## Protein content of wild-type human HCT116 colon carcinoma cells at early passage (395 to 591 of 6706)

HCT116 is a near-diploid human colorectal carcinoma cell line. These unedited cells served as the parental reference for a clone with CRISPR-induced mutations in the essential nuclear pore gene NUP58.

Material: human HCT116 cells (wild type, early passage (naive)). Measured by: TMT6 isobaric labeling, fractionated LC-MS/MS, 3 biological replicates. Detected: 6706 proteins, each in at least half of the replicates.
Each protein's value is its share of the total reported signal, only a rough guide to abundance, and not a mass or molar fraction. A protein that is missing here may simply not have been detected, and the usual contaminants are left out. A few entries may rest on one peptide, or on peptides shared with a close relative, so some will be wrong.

PSMD6 (26S proteasome non-ATPase regulatory subunit 6) [Q15008]: 0.049%; SLC25A3 (Solute carrier family 25 member 3) [Q00325]: 0.049%; SRP54 (Signal recognition particle subunit SRP54) [P61011]: 0.049%; ASCC3 (Activating signal cointegrator 1 complex subunit 3) [Q8N3C0]: 0.049%; GDI2 (Rab GDP dissociation inhibitor beta) [P50395]: 0.049%; KRT7 (Keratin, type II cytoskeletal 7) [P08729]: 0.048%; PSMC6 (26S protease regulatory subunit 10B) [A0A087X2I1]: 0.048%; XRN2 (5'-3' exoribonuclease 2) [Q9H0D6]: 0.048%; ACIN1 (Apoptotic chromatin condensation inducer in the nucleus) [Q9UKV3]: 0.048%; CCAR2 (Cell cycle and apoptosis regulator protein 2) [Q8N163]: 0.048%; LIMA1 (LIM domain and actin-binding protein 1) [Q9UHB6]: 0.048%; ALYREF (THO complex subunit 4) [E9PB61]: 0.048%; NUP155 (Nuclear pore complex protein Nup155) [E9PF10]: 0.048%; CLIP1 (CAP-Gly domain-containing linker protein 1) [P30622]: 0.048%; PPP5C (Serine/threonine-protein phosphatase 5) [P53041]: 0.048%; EEF1D (Elongation factor 1-delta) [E9PRY8]: 0.048%; AFG3L2 (Mitochondrial inner membrane m-AAA protease component AFG3L2) [Q9Y4W6]: 0.048%; HUWE1 (E3 ubiquitin-protein ligase HUWE1) [Q7Z6Z7]: 0.048%; STAT1 (Signal transducer and activator of transcription 1-alpha/beta) [P42224]: 0.048%; EIF3CL (Eukaryotic translation initiation factor 3 subunit C-like protein) [B5ME19]: 0.048%, found in 2 of 3; UTP14A (U3 small nucleolar RNA-associated protein 14 homolog A) [Q9BVJ6]: 0.048%; CD2AP (CD2-associated protein) [Q9Y5K6]: 0.048%.
SNRNP70 (U1 small nuclear ribonucleoprotein 70 kDa) [P08621]: 0.048%; RPL7A (Large ribosomal subunit protein eL8) [P62424]: 0.048%; HADHB (Trifunctional enzyme subunit beta, mitochondrial) [P55084]: 0.047%; DDX42 (ATP-dependent RNA helicase DDX42) [Q86XP3]: 0.047%; LARP1 (La-related protein 1) [Q6PKG0]: 0.047%; EIF2S1 (Eukaryotic translation initiation factor 2 subunit 1) [P05198]: 0.047%; OLA1 (Obg-like ATPase 1) [J3KQ32]: 0.047%; NCKAP1 (Nck-associated protein 1) [Q9Y2A7]: 0.047%; EIF3D (Eukaryotic translation initiation factor 3 subunit D) [O15371]: 0.047%; CHORDC1 (Cysteine and histidine-rich domain-containing protein 1) [Q9UHD1]: 0.047%; DARS (Aspartate--tRNA ligase, cytoplasmic) [C9JLC1]: 0.047%, found in 2 of 3; OPA1 (Dynamin-like GTPase OPA1, mitochondrial) [O60313]: 0.047%; NAMPT (Nicotinamide phosphoribosyltransferase) [P43490]: 0.047%; CNDP2 (Cytosolic non-specific dipeptidase) [Q96KP4]: 0.047%; DIS3 (Exosome complex exonuclease RRP44) [Q9Y2L1]: 0.047%; BCAP31 (B-cell receptor-associated protein 31) [P51572]: 0.047%; USP9X (Ubiquitin carboxyl-terminal hydrolase 9X) [Q93008]: 0.047%; GSS (Glutathione synthetase) [P48637]: 0.047%; ANXA4 (Annexin A4) [P09525]: 0.046%; PSPC1 (Paraspeckle component 1) [Q8WXF1]: 0.046%; EIF2S3 (Eukaryotic translation initiation factor 2 subunit 3) [P41091]: 0.046%; ARHGAP29 (Rho GTPase-activating protein 29) [Q52LW3]: 0.046%.
HELLS (Helicase, lymphoid-specific, isoform CRA_b) [A0A0B4J1V9]: 0.046%; PSAT1 (Phosphoserine aminotransferase) [Q9Y617]: 0.046%; PLXNB2 (Plexin-B2) [O15031]: 0.046%; RSL1D1 (Ribosomal L1 domain-containing protein 1) [O76021]: 0.046%; U2SURP (U2 snRNP-associated SURP motif-containing protein) [O15042]: 0.046%; BCLAF1 (Bcl-2-associated transcription factor 1) [Q9NYF8]: 0.046%; DDX23 (Probable ATP-dependent RNA helicase DDX23) [Q9BUQ8]: 0.046%; RPL35A (Large ribosomal subunit protein eL33) [P18077]: 0.046%; HK1 (Hexokinase-1) [P19367]: 0.046%; RPS8 (Small ribosomal subunit protein eS8) [P62241]: 0.046%; PPID (Peptidyl-prolyl cis-trans isomerase D) [Q08752]: 0.046%; ALDH18A1 (Delta-1-pyrroline-5-carboxylate synthase) [P54886]: 0.046%; FAM120A (Constitutive coactivator of PPAR-gamma-like protein 1) [Q9NZB2]: 0.046%; RPL10A (Large ribosomal subunit protein uL1) [P62906]: 0.046%; PPL (Periplakin) [K7EKI8]: 0.045%; KPNA2 (Importin subunit alpha-1) [P52292]: 0.045%; RNF40 (E3 ubiquitin-protein ligase BRE1B) [H3BP71]: 0.045%; ESYT1 (Extended synaptotagmin-1) [Q9BSJ8]: 0.045%; HNRNPA3 (Heterogeneous nuclear ribonucleoprotein A3) [P51991]: 0.045%; DDX54 (ATP-dependent RNA helicase DDX54) [Q8TDD1]: 0.045%; GTPBP4 (GTP-binding protein 4) [Q9BZE4]: 0.045%; IARS2 (Isoleucine--tRNA ligase, mitochondrial) [Q9NSE4]: 0.045%.
PHGDH (D-3-phosphoglycerate dehydrogenase) [O43175]: 0.045%; HARS1 (Histidine--tRNA ligase, cytoplasmic) [P12081]: 0.045%; RPS19 (Small ribosomal subunit protein eS19) [P39019]: 0.045%; NDUFS1 (NADH-ubiquinone oxidoreductase 75 kDa subunit, mitochondrial) [P28331]: 0.045%; PLCB3 (1-phosphatidylinositol 4,5-bisphosphate phosphodiesterase beta-3) [Q01970]: 0.045%; ROCK2 (Rho-associated protein kinase 2) [O75116]: 0.045%; CPNE3 (Copine-3) [O75131]: 0.044%; DDX17 (Probable ATP-dependent RNA helicase DDX17) [Q92841]: 0.044%; EIF3G (Eukaryotic translation initiation factor 3 subunit G) [O75821]: 0.044%; CAPZB (Capping protein (Actin filament) muscle Z-line, beta, isoform CRA_a) [B1AK87]: 0.044%; SUPT5H (Transcription elongation factor SPT5) [O00267]: 0.044%; NUP153 (Nuclear pore complex protein Nup153) [P49790]: 0.044%; TOP2B (DNA topoisomerase 2-beta) [Q02880]: 0.044%; PSMD12 (26S proteasome non-ATPase regulatory subunit 12) [O00232]: 0.044%; NCAPD2 (Condensin complex subunit 1) [Q15021]: 0.044%; GBF1 (Golgi-specific brefeldin A-resistance guanine nucleotide exchange factor 1) [Q92538]: 0.044%; FH (Fumarate hydratase, mitochondrial) [P07954]: 0.044%; PRP4K (Serine/threonine-protein kinase PRP4 homolog) [Q13523]: 0.044%; DDX6 (Probable ATP-dependent RNA helicase DDX6) [P26196]: 0.044%; MSH2 (DNA mismatch repair protein Msh2) [P43246]: 0.044%; NRDC (Nardilysin) [B1AKJ5]: 0.044%; NSUN2 (RNA cytosine C(5)-methyltransferase NSUN2) [Q08J23]: 0.044%.
AK2 (Adenylate kinase 2, mitochondrial) [F8W1A4]: 0.044%; RPL15 (Large ribosomal subunit protein eL15) [P61313]: 0.044%; ATP6V1A (V-type proton ATPase catalytic subunit A) [P38606]: 0.044%; RBM25 (RNA-binding protein 25) [P49756]: 0.044%; CARS1 (Cysteine--tRNA ligase, cytoplasmic) [P49589]: 0.044%; AKR1A1 (Aldo-keto reductase family 1 member A1) [P14550]: 0.043%; PSIP1 (PC4 and SFRS1-interacting protein) [O75475]: 0.043%; RPS27A (Ubiquitin-ribosomal protein eS31 fusion protein) [P62979]: 0.043%; ATP6V1C1 (V-type proton ATPase subunit C 1) [P21283]: 0.043%; PSMA7 (Proteasome subunit alpha type-7) [O14818]: 0.043%; BAIAP2 (Brain-specific angiogenesis inhibitor 1-associated protein 2) [I3L4C2]: 0.043%; DNTTIP2 (Deoxynucleotidyltransferase terminal-interacting protein 2) [Q5QJE6]: 0.043%; MAT2A (S-adenosylmethionine synthase isoform type-2) [P31153]: 0.043%; ATP5F1C (ATP synthase F(1) complex subunit gamma, mitochondrial) [P36542]: 0.043%; RBM14 (RNA-binding protein 14) [Q96PK6]: 0.043%; GARS (Glycine--tRNA ligase) [H7C443]: 0.043%, found in 2 of 3; RPS11 (Small ribosomal subunit protein uS17) [P62280]: 0.043%; ZC3H15 (Zinc finger CCCH domain-containing protein 15) [Q8WU90]: 0.043%; EPHA2 (Ephrin type-A receptor 2) [P29317]: 0.043%; CCDC6 (Coiled-coil domain-containing protein 6) [Q16204]: 0.043%; PLS3 (Plastin-3) [P13797]: 0.043%; DNM1L (Dynamin-1-like protein) [O00429]: 0.043%.
AGPS (Alkyldihydroxyacetonephosphate synthase, peroxisomal) [O00116]: 0.043%; CAST (Calpastatin) [A0A0C4DGB5]: 0.043%; PTPN23 (Tyrosine-protein phosphatase non-receptor type 23) [Q9H3S7]: 0.043%; CENPF (Centromere protein F) [P49454]: 0.043%; GOT1 (Aspartate aminotransferase, cytoplasmic) [P17174]: 0.043%; RTCB (RNA-splicing ligase RtcB homolog) [Q9Y3I0]: 0.043%; PFKM (ATP-dependent 6-phosphofructokinase, muscle type) [P08237]: 0.042%; SRRT (Serrate RNA effector molecule homolog) [Q9BXP5]: 0.042%; GTF3C1 (General transcription factor 3C polypeptide 1) [Q12789]: 0.042%; IGF2R (Cation-independent mannose-6-phosphate receptor) [P11717]: 0.042%; NPLOC4 (Nuclear protein localization protein 4 homolog) [Q8TAT6]: 0.042%; SUPT6H (Transcription elongation factor SPT6) [Q7KZ85]: 0.042%; EIF3E (Eukaryotic translation initiation factor 3 subunit E) [P60228]: 0.042%; GFPT1 (Glutamine--fructose-6-phosphate aminotransferase [isomerizing] 1) [Q06210]: 0.042%; STAU1 (Double-stranded RNA-binding protein Staufen homolog 1) [O95793]: 0.042%; BOP1 (Ribosome biogenesis protein BOP1) [Q14137]: 0.042%; ITGB1 (Integrin beta-1) [P05556]: 0.042%; CEBPZ (CCAAT/enhancer-binding protein zeta) [Q03701]: 0.042%; PALLD (Palladin) [Q8WX93]: 0.042%; SUCLG2 (Succinate--CoA ligase [GDP-forming] subunit beta, mitochondrial) [Q96I99]: 0.042%; SNW1 (SNW domain-containing protein 1) [Q13573]: 0.042%; SFN (14-3-3 protein sigma) [P31947]: 0.042%.
HMGB2 (High mobility group protein B2) [P26583]: 0.041%; POLDIP3 (Polymerase delta-interacting protein 3) [Q9BY77]: 0.041%; UMPS (Uridine 5'-monophosphate synthase) [P11172]: 0.041%; API5 (Apoptosis inhibitor 5) [Q9BZZ5]: 0.041%; WDHD1 (WD repeat and HMG-box DNA-binding protein 1) [O75717]: 0.041%; RCC2 (Protein RCC2) [Q9P258]: 0.041%; SUGT1 (Protein SGT1 homolog) [Q9Y2Z0]: 0.041%; TPD52L2 (Tumor protein D54) [O43399]: 0.041%; TIMM44 (Mitochondrial import inner membrane translocase subunit TIM44) [O43615]: 0.041%; MTOR (Serine/threonine-protein kinase mTOR) [P42345]: 0.041%; EDC4 (Enhancer of mRNA-decapping protein 4) [Q6P2E9]: 0.041%; NKRF (NF-kappa-B-repressing factor) [O15226]: 0.041%; COPG1 (Coatomer subunit gamma-1) [Q9Y678]: 0.041%; G3BP1 (Ras GTPase-activating protein-binding protein 1) [Q13283]: 0.041%; HP1BP3 (Heterochromatin protein 1-binding protein 3) [Q5SSJ5]: 0.041%; FBL (rRNA 2'-O-methyltransferase fibrillarin) [P22087]: 0.041%; SSBP1 (Single-stranded DNA-binding protein, mitochondrial) [Q04837]: 0.041%; GLOD4 (Glyoxalase domain-containing protein 4) [Q9HC38]: 0.04%; ASPH (Aspartyl/asparaginyl beta-hydroxylase) [Q12797]: 0.04%; EHD1 (EH domain-containing protein 1) [A0A024R571]: 0.04%; CUL3 (Cullin-3) [Q13618]: 0.04%; BPTF (Nucleosome-remodeling factor subunit BPTF) [Q12830]: 0.04%.
NIBAN2 (Protein Niban 2) [Q96TA1]: 0.04%; DDX24 (ATP-dependent RNA helicase DDX24) [G3V529]: 0.04%; RPL17 (60S ribosomal protein L17) [A0A087WXM6]: 0.04%; C1QBP (Complement component 1 Q subcomponent-binding protein, mitochondrial) [Q07021]: 0.04%; MIA3 (Transport and Golgi organization protein 1 homolog) [Q5JRA6]: 0.04%; SHTN1 (Shootin-1) [A0MZ66]: 0.04%; ERC1 (ELKS/Rab6-interacting/CAST family member 1) [G8JLD3]: 0.04%; ILF2 (Interleukin enhancer-binding factor 2) [B4DY09]: 0.04%; ACAT1 (Acetyl-CoA acetyltransferase, mitochondrial) [P24752]: 0.04%; FTSJ3 (pre-rRNA 2'-O-ribose RNA methyltransferase FTSJ3) [Q8IY81]: 0.04%; UBE2O ((E3-independent) E2 ubiquitin-conjugating enzyme) [Q9C0C9]: 0.04%; KIF4A (Chromosome-associated kinesin KIF4A) [O95239]: 0.04%; PPFIBP1 (Liprin-beta-1) [Q86W92]: 0.04%; DPP3 (Dipeptidyl peptidase 3) [G3V180]: 0.04%; KIF11 (Kinesin-like protein KIF11) [P52732]: 0.04%; NEMF (Ribosome quality control complex subunit NEMF) [O60524]: 0.04%; MOV10 (Helicase MOV-10) [Q9HCE1]: 0.039%; CALD1 (Caldesmon) [Q05682]: 0.039%; ALDH7A1 (Alpha-aminoadipic semialdehyde dehydrogenase) [P49419]: 0.039%; NOC3L (Nucleolar complex protein 3 homolog) [Q8WTT2]: 0.039%; DLD (Dihydrolipoyl dehydrogenase) [E9PEX6]: 0.039%; GOLGA4 (Golgin subfamily A member 4) [Q13439]: 0.039%.
EIF3H (Eukaryotic translation initiation factor 3 subunit H) [B3KS98]: 0.039%; DKC1 (H/ACA ribonucleoprotein complex subunit DKC1) [O60832]: 0.039%; PREP (Prolyl endopeptidase) [P48147]: 0.039%; CLUH (Clustered mitochondria protein homolog) [I3L2B0]: 0.039%; PPP1R12A (Protein phosphatase 1 regulatory subunit 12A) [O14974]: 0.039%; CDK1 (Cyclin-dependent kinase 1) [P06493]: 0.039%; ELAVL1 (ELAV-like protein 1) [Q15717]: 0.039%; AKAP9 (A-kinase anchor protein 9) [A0A0A0MRF6]: 0.039%; HNRNPAB (Heterogeneous nuclear ribonucleoprotein A/B) [Q99729]: 0.039%; TRRAP (Transformation/transcription domain-associated protein) [F2Z2U4]: 0.039%; OAT (Ornithine aminotransferase, mitochondrial) [P04181]: 0.039%; UACA (Uveal autoantigen with coiled-coil domains and ankyrin repeats) [Q9BZF9]: 0.039%; RPS10 (Small ribosomal subunit protein eS10) [P46783]: 0.039%; DNAJB1 (DnaJ homolog subfamily B member 1) [P25685]: 0.039%; RAD50 (DNA repair protein RAD50) [Q92878]: 0.039%; KDM3B (Lysine-specific demethylase 3B) [Q7LBC6]: 0.039%; SLTM (SAFB-like transcription modulator) [Q9NWH9]: 0.039%; PPP2R1A (Serine/threonine-protein phosphatase 2A 65 kDa regulatory subunit A alpha isoform) [P30153]: 0.039%; POLR1A (DNA-directed RNA polymerase I subunit RPA1) [O95602]: 0.039%; VWA8 (von Willebrand factor A domain-containing protein 8) [A3KMH1]: 0.039%; GSPT1 (Eukaryotic peptide chain release factor GTP-binding subunit ERF3A) [P15170]: 0.039%.